## 2-oxoglutarate dehydrogenase, mitochondrial (MPA24.10), Arabidopsis thaliana [Q9FLH2]

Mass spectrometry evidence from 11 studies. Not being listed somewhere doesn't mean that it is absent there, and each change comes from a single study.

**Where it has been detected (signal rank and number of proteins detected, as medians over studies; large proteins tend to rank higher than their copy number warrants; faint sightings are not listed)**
seed — #470 of 4600 (2 studies, 440 to 500)
mature pollen — #830 of 3700 (1 study)
leaf trichomes — #550 of 940 (1 study)
seedling — #3100 of 5300 (2 studies, 2300 to 3900)
whole plant — #5900 of 10000 (1 study)

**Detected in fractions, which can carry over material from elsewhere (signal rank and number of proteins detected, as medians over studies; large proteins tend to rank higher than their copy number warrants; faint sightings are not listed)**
cell suspension culture, soluble fraction — #840 of 6000 (1 study)
seed, monosomes — #1600 of 6300 (1 study)

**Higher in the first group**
leaves of Arabidopsis thaliana | amiNAA10 knockdown vs wild type | 1.6x (n=3)
seeds of Arabidopsis thaliana accession Cvi-0 vs seeds of Arabidopsis thaliana accession Col-0 | Cvi-0 vs Col-0, imbibed seeds, polysomal fraction | 2.2x (n=3)
6-day-old Arabidopsis thaliana Col-0 seedlings | lincomycin vs untreated, in Col-0 | 2.6x (n=3)
6-day-old Arabidopsis thaliana gun1-102 mutant seedlings | lincomycin vs untreated, in gun1-102 mutant | 2.1x (n=3)
whole Arabidopsis thaliana plants | var1-1 mutant vs wild type, under cold stress at 12 °C | 15x (n=3)

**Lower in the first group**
seeds of Arabidopsis thaliana Col-0 | 48 h vs 26 h after imbibition | 3.2x (n=3)